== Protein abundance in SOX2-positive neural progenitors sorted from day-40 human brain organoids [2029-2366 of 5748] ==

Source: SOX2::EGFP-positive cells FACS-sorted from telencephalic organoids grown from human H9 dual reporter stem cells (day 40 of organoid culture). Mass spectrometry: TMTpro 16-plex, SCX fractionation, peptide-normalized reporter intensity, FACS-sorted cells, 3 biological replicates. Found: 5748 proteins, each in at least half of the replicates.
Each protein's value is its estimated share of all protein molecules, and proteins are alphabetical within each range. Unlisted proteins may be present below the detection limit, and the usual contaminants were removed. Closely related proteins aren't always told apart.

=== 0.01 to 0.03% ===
symbol,name
AASS,"Alpha-aminoadipic semialdehyde synthase, mitochondrial"
ABHD16A,Phosphatidylserine lipase ABHD16A
ABI2,Abl interactor 2
ABRAXAS2,BRISC complex subunit Abraxas 2
ACBD6,Acyl-CoA-binding domain-containing protein 6
ACOT9,"Acyl-coenzyme A thioesterase 9, mitochondrial"
ACOX1,Peroxisomal acyl-coenzyme A oxidase 1
ACSL4,Long-chain-fatty-acid--CoA ligase 4
ACTR3B,Actin-related protein 3B
ADD2,Beta-adducin
ADD3,Gamma-adducin
AGPAT1,1-acyl-sn-glycerol-3-phosphate acyltransferase alpha
AGPS,"Alkyldihydroxyacetonephosphate synthase, peroxisomal"
ALDH5A1,"Succinate-semialdehyde dehydrogenase, mitochondrial"
ALKBH5,RNA demethylase ALKBH5
AMPD2,AMP deaminase 2
ANKFY1,Rabankyrin-5
ANKMY2,Ankyrin repeat and MYND domain-containing protein 2
AP1B1,AP-1 complex subunit beta-1
AP2A2,AP-2 complex subunit alpha-2
AP3D1,AP-3 complex subunit delta-1
APPL1,DCC-interacting protein 13-alpha
AQR,RNA helicase aquarius
ARFGAP3,ADP-ribosylation factor GTPase-activating protein 3
ARHGAP35,Rho GTPase-activating protein 35
ARHGEF7,Rho guanine nucleotide exchange factor 7
ARIH1,E3 ubiquitin-protein ligase ARIH1
ARL2BP,ADP-ribosylation factor-like protein 2-binding protein
ARMC1,Armadillo repeat-containing protein 1
ARRB2,Beta-arrestin-2
ATG3,Ubiquitin-like-conjugating enzyme ATG3
ATP1B1,Sodium/potassium-transporting ATPase subunit beta-1
ATP6V0A1,V-type proton ATPase 116 kDa subunit a 1
BAG6,Large proline-rich protein BAG6
BCAT1,"Branched-chain-amino-acid aminotransferase, cytosolic"
BCCIP,BRCA2 and CDKN1A-interacting protein
BCKDHB,"2-oxoisovalerate dehydrogenase subunit beta, mitochondrial"
BPGM,Bisphosphoglycerate mutase
BRD4,Bromodomain-containing protein 4
C1orf122,Uncharacterized protein C1orf122
C9orf78,Splicing factor C9orf78
CAB39L,Calcium-binding protein 39-like
CAT,Catalase
CBR1,Carbonyl reductase [NADPH] 1
CCDC25,Coiled-coil domain-containing protein 25
CCDC86,Coiled-coil domain-containing protein 86
CCS,Copper chaperone for superoxide dismutase
CD81,CD81 antigen
CDK9,Cyclin-dependent kinase 9
CENPM,Centromere protein M
CHD3,Chromodomain-helicase-DNA-binding protein 3
CHMP2B,Charged multivesicular body protein 2b
CHRAC1,Chromatin accessibility complex protein 1
CHURC1,Protein Churchill
CISD2,CDGSH iron-sulfur domain-containing protein 2
CLASP1,CLIP-associating protein 1
CLCC1,Chloride channel CLIC-like protein 1
CLGN,Calmegin
CNOT1,CCR4-NOT transcription complex subunit 1
CNPY3,Protein canopy homolog 3
COA7,Cytochrome c oxidase assembly factor 7
COLGALT1,Procollagen galactosyltransferase 1
COMMD10,COMM domain-containing protein 10
CORO2B,Coronin-2B
CPSF2,Cleavage and polyadenylation specificity factor subunit 2
CRNKL1,Crooked neck-like protein 1
CRTAP,Cartilage-associated protein
CSTF1,Cleavage stimulation factor subunit 1
CTH,Cystathionine gamma-lyase
CXADR,Coxsackievirus and adenovirus receptor
CYBC1,Cytochrome b-245 chaperone 1
CYHR1,Cysteine and histidine-rich protein 1
CYP51A1,Lanosterol 14-alpha demethylase
CYRIA,CYFIP-related Rac1 interactor A
DCAF16,DDB1- and CUL4-associated factor 16
DDRGK1,DDRGK domain-containing protein 1
DDX24,ATP-dependent RNA helicase DDX24
DDX39A,ATP-dependent RNA helicase DDX39A
DDX47,Probable ATP-dependent RNA helicase DDX47
DHX30,ATP-dependent RNA helicase DHX30
DIS3,Exosome complex exonuclease RRP44
DLAT,"Dihydrolipoyllysine-residue acetyltransferase component of pyruvate dehydrogenase complex, mitochondrial"
DMRTA2,Doublesex- and mab-3-related transcription factor A2
DNAJC17,DnaJ homolog subfamily C member 17
DNMT3A,DNA (cytosine-5)-methyltransferase 3A
DPP3,Dipeptidyl peptidase 3
DPP7,Dipeptidyl peptidase 2
DRG2,Developmentally-regulated GTP-binding protein 2
ECHDC1,Ethylmalonyl-CoA decarboxylase
ECI2,Enoyl-CoA delta isomerase 2
EDC4,Enhancer of mRNA-decapping protein 4
EED,Polycomb protein EED
EGLN1,Egl nine homolog 1
EIF2B4,Translation initiation factor eIF2B subunit delta
ELP2,Elongator complex protein 2
EMC4,ER membrane protein complex subunit 4
EMG1,Ribosomal RNA small subunit methyltransferase NEP1
EML4,Echinoderm microtubule-associated protein-like 4
EMX1,Homeobox protein EMX1
EPHX1,Epoxide hydrolase 1
EPN1,Epsin-1
ERG28,Ergosterol biosynthetic protein 28 homolog
EXOC7,Exocyst complex component 7
EXOSC2,Exosome complex component RRP4
FADS1,Acyl-CoA (8-3)-desaturase
FAM118B,Protein FAM118B
FAM136A,Protein FAM136A
FBLL1,RNA 2'-O-methyltransferase FBLL1
FGF2,Fibroblast growth factor 2
FMC1,Protein FMC1 homolog
FMR1,Fragile X messenger ribonucleoprotein 1
FOXG1,Forkhead box protein G1
GALM,Galactose mutarotase
GATD1,Glutamine amidotransferase-like class 1 domain-containing protein 1
GET4,Golgi to ER traffic protein 4 homolog
GFAP,Glial fibrillary acidic protein
GFM1,"Elongation factor G, mitochondrial"
GGA1,ADP-ribosylation factor-binding protein GGA1
GLTP,Glycolipid transfer protein
GMPR2,GMP reductase 2
GNG10,Guanine nucleotide-binding protein G(I)/G(S)/G(O) subunit gamma-10
GNL1,Guanine nucleotide-binding protein-like 1
GOLM1,Golgi membrane protein 1
GPD1L,Glycerol-3-phosphate dehydrogenase 1-like protein
GPS2,G protein pathway suppressor 2
GPSM1,G-protein-signaling modulator 1
GRSF1,G-rich sequence factor 1
GSTK1,Glutathione S-transferase kappa 1
GSTM1,Glutathione S-transferase Mu 1
GTF2E1,General transcription factor IIE subunit 1
GTF2E2,Transcription initiation factor IIE subunit beta
GTF3C4,General transcription factor 3C polypeptide 4
HACD2,Very-long-chain (3R)-3-hydroxyacyl-CoA dehydratase 2
HBS1L,HBS1-like protein
HCCS,Holocytochrome c-type synthase
HDAC1,Histone deacetylase 1
HDHD2,Haloacid dehalogenase-like hydrolase domain-containing protein 2
HEXA,Beta-hexosaminidase subunit alpha
HEXB,Beta-hexosaminidase subunit beta
HEXIM1,Protein HEXIM1
HINT2,Adenosine 5'-monophosphoramidase HINT2
HMG20A,High mobility group protein 20A
HMGCL,"Hydroxymethylglutaryl-CoA lyase, mitochondrial"
HOOK3,Protein Hook homolog 3
IDH3B,"Isocitrate dehydrogenase [NAD] subunit beta, mitochondrial"
ISOC2,Isochorismatase domain-containing protein 2
KAT8,Histone acetyltransferase KAT8
KBTBD11,Kelch repeat and BTB domain-containing protein 11
KDM3B,Lysine-specific demethylase 3B
KDSR,3-ketodihydrosphingosine reductase
KPNA6,Importin subunit alpha-7
LGALSL,Galectin-related protein
LIN7C,Protein lin-7 homolog C
LMAN2L,VIP36-like protein
LMNA,Prelamin-A/C
LRRC20,Leucine-rich repeat-containing protein 20
LYPLAL1,Lysophospholipase-like protein 1
M6PR,Cation-dependent mannose-6-phosphate receptor
MAOA,Amine oxidase [flavin-containing] A
MAP1S,Microtubule-associated protein 1S
MCCC2,"Methylcrotonoyl-CoA carboxylase beta chain, mitochondrial"
MCMBP,Mini-chromosome maintenance complex-binding protein
MEAF6,Chromatin modification-related protein MEAF6
MED10,Mediator of RNA polymerase II transcription subunit 10
METAP1,Methionine aminopeptidase 1
METAP2,Methionine aminopeptidase 2
MMAB,Corrinoid adenosyltransferase MMAB
MOGS,Mannosyl-oligosaccharide glucosidase
MORF4L1,Mortality factor 4-like protein 1
MORF4L2,Mortality factor 4-like protein 2
MRPL19,Large ribosomal subunit protein bL19m
MRPL27,Large ribosomal subunit protein bL27m
MRPL28,Large ribosomal subunit protein bL28m
MRPL44,Large ribosomal subunit protein mL44
MRPL47,Large ribosomal subunit protein uL29m
MRPL49,Large ribosomal subunit protein mL49
MRPL50,Large ribosomal subunit protein mL50
MRPS11,Small ribosomal subunit protein uS11m
MTCL3,Microtubule cross-linking factor 3
MYBBP1A,Myb-binding protein 1A
NAT14,Probable N-acetyltransferase 14
NCK2,Cytoplasmic protein NCK2
NDRG1,Protein NDRG1
NDUFA9,"NADH dehydrogenase [ubiquinone] 1 alpha subcomplex subunit 9, mitochondrial"
NELFCD,Negative elongation factor C/D
NFIA,Nuclear factor 1 A-type
NFIB,Nuclear factor 1 B-type
NFU1,"NFU1 iron-sulfur cluster scaffold homolog, mitochondrial"
NIP7,60S ribosome subunit biogenesis protein NIP7 homolog
NIT1,Deaminated glutathione amidase
NKIRAS2,NF-kappa-B inhibitor-interacting Ras-like protein 2
NME4,"Nucleoside diphosphate kinase, mitochondrial"
NMT1,Glycylpeptide N-tetradecanoyltransferase 1
NOP9,Nucleolar protein 9
NSA2,Ribosome biogenesis protein NSA2 homolog
NUBP1,Cytosolic Fe-S cluster assembly factor NUBP1
NUP107,Nuclear pore complex protein Nup107
NUP35,Nucleoporin NUP35
NUP37,Nucleoporin Nup37
NUP43,Nucleoporin Nup43
NUP85,Nuclear pore complex protein Nup85
OGDH,2-oxoglutarate dehydrogenase complex component E1
OGFR,Opioid growth factor receptor
OSBPL8,Oxysterol-binding protein-related protein 8
PCYT1A,Choline-phosphate cytidylyltransferase A
PDCD10,Programmed cell death protein 10
PDCL,Phosducin-like protein
PDE12,"2',5'-phosphodiesterase 12"
PELO,Protein pelota homolog
PFKP,"ATP-dependent 6-phosphofructokinase, platelet type"
PHAX,Phosphorylated adapter RNA export protein
PHC2,Polyhomeotic-like protein 2
PHYHIPL,Phytanoyl-CoA hydroxylase-interacting protein-like
PICALM,Phosphatidylinositol-binding clathrin assembly protein
PIGT,GPI-anchor transamidase component PIGT
PIP4K2B,Phosphatidylinositol 5-phosphate 4-kinase type-2 beta
PKIA,cAMP-dependent protein kinase inhibitor alpha
PLCG1,"1-phosphatidylinositol 4,5-bisphosphate phosphodiesterase gamma-1"
PLGRKT,Plasminogen receptor (KT)
PMPCB,Mitochondrial-processing peptidase subunit beta
PNISR,Arginine/serine-rich protein PNISR
PNKP,Bifunctional polynucleotide phosphatase/kinase
POLE4,DNA polymerase epsilon subunit 4
POLR1C,DNA-directed RNA polymerases I and III subunit RPAC1
POLR1D,DNA-directed RNA polymerases I and III subunit RPAC2
POMK,Protein O-mannose kinase
PPIE,Peptidyl-prolyl cis-trans isomerase E
PPIL2,RING-type E3 ubiquitin-protein ligase PPIL2
PPP1CC,Serine/threonine-protein phosphatase PP1-gamma catalytic subunit
PPP1R12A,Protein phosphatase 1 regulatory subunit 12A
PPP3CA,Protein phosphatase 3 catalytic subunit alpha
PPP6R3,Serine/threonine-protein phosphatase 6 regulatory subunit 3
PRTFDC1,Phosphoribosyltransferase domain-containing protein 1
PRXL2B,Prostamide/prostaglandin F synthase
PTRHD1,Putative peptidyl-tRNA hydrolase PTRHD1
PWP1,Periodic tryptophan protein 1 homolog
PYCR2,Pyrroline-5-carboxylate reductase 2
PYCR3,Pyrroline-5-carboxylate reductase 3
RAB23,Ras-related protein Rab-23
RAB24,Ras-related protein Rab-24
RALA,Ras-related protein Ral-A
RAVER1,Ribonucleoprotein PTB-binding 1
RELA,Transcription factor p65
RFC1,Replication factor C subunit 1
RMDN1,Regulator of microtubule dynamics protein 1
RNASEH2B,Ribonuclease H2 subunit B
RRP8,Ribosomal RNA-processing protein 8
RSU1,Ras suppressor protein 1
RTCA,RNA 3'-terminal phosphate cyclase
RTF2,Replication termination factor 2
RTN1,Reticulon-1
RWDD4,RWD domain-containing protein 4
SAAL1,Protein SAAL1
SAMHD1,Deoxynucleoside triphosphate triphosphohydrolase SAMHD1
SC5D,Lathosterol oxidase
SCD,Stearoyl-CoA desaturase
SDHC,"Succinate dehydrogenase cytochrome b560 subunit, mitochondrial"
SEC23IP,SEC23-interacting protein
SEC63,Translocation protein SEC63 homolog
SELENBP1,Methanethiol oxidase
SERPINB6,Serpin B6
SFXN3,Sideroflexin-3
SGTB,Small glutamine-rich tetratricopeptide repeat-containing protein beta
SH3GLB1,Endophilin-B1
SH3PXD2B,SH3 and PX domain-containing protein 2B
SLC25A12,"Electrogenic aspartate/glutamate antiporter SLC25A12, mitochondrial"
SLC25A13,"Electrogenic aspartate/glutamate antiporter SLC25A13, mitochondrial"
SLC25A4,ADP/ATP translocase 1
SLC25A6,ADP/ATP translocase 3
SLC35B2,Adenosine 3'-phospho 5'-phosphosulfate transporter 1
SMAP1,Stromal membrane-associated protein 1
SMARCA1,SWI/SNF-related matrix-associated actin-dependent regulator of chromatin subfamily A member 1
SMARCAD1,SWI/SNF-related matrix-associated actin-dependent regulator of chromatin subfamily A containing DEAD/H box 1
SNAP29,Synaptosomal-associated protein 29
SNAP91,Clathrin coat assembly protein AP180
SNAPIN,SNARE-associated protein Snapin
SOX5,Transcription factor SOX-5
SP1,Transcription factor Sp1
SP3,Transcription factor Sp3
SPTBN2,"Spectrin beta chain, non-erythrocytic 2"
SPTLC1,Serine palmitoyltransferase 1
SSBP3,Single-stranded DNA-binding protein 3
SSU72,RNA polymerase II subunit A C-terminal domain phosphatase SSU72
STAT1,Signal transducer and activator of transcription 1-alpha/beta
STAU2,Double-stranded RNA-binding protein Staufen homolog 2
STX12,Syntaxin-12
STX18,Syntaxin-18
STX8,Syntaxin-8
SUN1,SUN domain-containing protein 1
SYF2,Pre-mRNA-splicing factor SYF2
SYNJ2BP,Synaptojanin-2-binding protein
SZRD1,SUZ RNA-binding domain-containing
TBC1D15,TBC1 domain family member 15
TCEAL5,Transcription elongation factor A protein-like 5
TFCP2,Alpha-globin transcription factor CP2
TJP1,Tight junction protein 1
TKFC,Triokinase/FMN cyclase
TMED1,Transmembrane emp24 domain-containing protein 1
TMEM245,Transmembrane protein 245
TMOD2,Tropomodulin-2
TNKS1BP1,182 kDa tankyrase-1-binding protein
TNPO3,Transportin-3
TPX2,Targeting protein for Xklp2
TRAPPC1,Trafficking protein particle complex subunit 1
TRIM33,E3 ubiquitin-protein ligase TRIM33
TRMT61A,tRNA (adenine(58)-N(1))-methyltransferase catalytic subunit TRMT61A
TRNT1,"CCA tRNA nucleotidyltransferase 1, mitochondrial"
TSC22D3,TSC22 domain family protein 3
TSR1,Pre-rRNA-processing protein TSR1 homolog
TTC33,Tetratricopeptide repeat protein 33
TXLNG,Gamma-taxilin
UBA5,Ubiquitin-like modifier-activating enzyme 5
UBE2H,Ubiquitin-conjugating enzyme E2 H
UBE2O,(E3-independent) E2 ubiquitin-conjugating enzyme
UBE3A,Ubiquitin-protein ligase E3A
UCHL3,Ubiquitin carboxyl-terminal hydrolase isozyme L3
UFSP2,Ufm1-specific protease 2
UQCC2,Ubiquinol-cytochrome c reductase complex assembly factor 2
USF2,Upstream stimulatory factor 2
VAC14,Protein VAC14 homolog
VPS28,Vacuolar protein sorting-associated protein 28 homolog
VPS45,Vacuolar protein sorting-associated protein 45
VPS4B,Vacuolar protein sorting-associated protein 4B
VPS72,Vacuolar protein sorting-associated protein 72 homolog
WDFY1,WD repeat and FYVE domain-containing protein 1
XAB2,Pre-mRNA-splicing factor SYF1
XPOT,Exportin-T
ZC2HC1A,Zinc finger C2HC domain-containing protein 1A
ZC3H4,Zinc finger CCCH domain-containing protein 4
ZFPL1,Zinc finger protein-like 1
ZMPSTE24,CAAX prenyl protease 1 homolog
ZMYM2,Zinc finger MYM-type protein 2
ZMYM3,Zinc finger MYM-type protein 3
ZMYND8,MYND-type zinc finger-containing chromatin reader ZMYND8
ZNF462,Zinc finger protein 462
ZNF638,Zinc finger protein 638
ZNF787,Zinc finger protein 787
ZPR1,Zinc finger protein ZPR1